# COX2 Cytochrome c oxidase subunit 2, Macaca fascicularis

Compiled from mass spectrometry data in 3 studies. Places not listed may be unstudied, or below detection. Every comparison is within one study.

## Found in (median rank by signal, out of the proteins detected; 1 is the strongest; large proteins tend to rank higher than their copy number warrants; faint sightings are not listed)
• liver  rank 260 of 4300 (1 study)
• spinal cord  rank 350 of 5200 (1 study)
• cerebral cortex  rank 560 of 5300 (1 study)
• sperm  rank 650 of 1500 (1 study)